## MYO1C, Myosin IC in Sus scrofa

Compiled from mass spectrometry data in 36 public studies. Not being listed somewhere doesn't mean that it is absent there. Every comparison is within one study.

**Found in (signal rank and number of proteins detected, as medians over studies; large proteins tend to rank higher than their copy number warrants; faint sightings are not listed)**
• glomerulus — rank 64 of 1400 (1 study)
• lung upper lobe — rank 120 of 2900 (1 study)
• lung lower lobe — rank 130 of 3200 (1 study)
• small intestine submucosa — rank 98 of 1300 (1 study)
• anterior pituitary cells — rank 280 of 6400 (1 study)
• artery — rank 170 of 2100 (1 study)
• lung — rank 250 of 4200 (2 studies, 240 to 260)
• breast — rank 280 of 2200 (1 study)
• vocal fold — rank 270 of 1600 (1 study)
• lung — rank 360 of 2800 (2 studies, 160 to 570)
• right ventricle — rank 520 of 5000 (1 study)
• endometrium — rank 530 of 5100 (1 study)
• heart — rank 280 of 1400 (1 study)
• airway leukocytes — rank 370 of 2400 (1 study)
• heart — rank 380 of 2400 (1 study)
• skeletal muscle — rank 500 of 3000 (1 study)
• IPEC-J2 cells — rank 410 of 2000 (1 study)
• left ventricle — rank 650 of 5000 (1 study)
• kidney — rank 530 of 3300 (1 study)
• IPEC-J2 cells (Sus scrofa with Salmonella enterica) — rank 440 of 2100 (1 study)
• longissimus dorsi muscle — rank 740 of 5100 (1 study)
• right atrium — rank 810 of 5200 (1 study)
• left atrium — rank 830 of 5200 (1 study)
• pancreas — rank 960 of 6500 (2 studies, 630 to 1300)
• pituitary gland — rank 1000 of 6400 (1 study)
• heart left ventricle — rank 650 of 2400 (2 studies, 630 to 680)
• jejunum (Sus scrofa domesticus with Porcine epidemic diarrhea virus) — rank 490 of 1300 (1 study)
• stomach fundus — rank 850 of 2400 (1 study)
• jejunum — rank 660 of 1300 (1 study)
• blood plasma — rank 590 of 1000 (1 study)
• granulosa cells — rank 1200 of 3700 (2 studies, 950 to 1500)
• pancreatic ductal organoids — rank 1900 of 8300 (1 study)
• liver — rank 1300 of 3700 (2 studies, 1100 to 1500)
• proximal colon — rank 1300 of 3500 (1 study)
• oocytes — rank 1200 of 1700 (1 study)
• ileum — rank 1800 of 3300 (1 study)
• stomach pylorus — rank 1700 of 3000 (1 study)
• cecum — rank 2100 of 3500 (1 study)
• caudate nucleus — rank 2600 of 5100 (1 study)
• distal colon — rank 2100 of 3200 (1 study)

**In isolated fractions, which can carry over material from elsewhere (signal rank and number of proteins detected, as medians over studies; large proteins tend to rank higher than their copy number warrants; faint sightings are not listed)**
• breast, decellularized extracellular matrix — rank 89 of 1300 (1 study)
• seminal plasma, extracellular vesicles — rank 200 of 1700 (2 studies, 150 to 250)
• artery, decellularized extracellular matrix — rank 250 of 2400 (1 study)
• stomach, extracellular matrix — rank 130 of 560 (1 study)
• gastric parietal cells, tubulovesicles — rank 320 of 2400 (1 study)
• gastric parietal cells, stimulation-associated vesicles — rank 550 of 2400 (1 study)

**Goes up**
• PEDV infection vs uninfected control — jejunum of 7-day-old piglets — 1.6-fold (n=7)

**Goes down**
• 6 months vs 0 months old, large-body Lijiang pigs — longissimus dorsi muscle of large-body Lijiang pigs — 1.7-fold (n=3)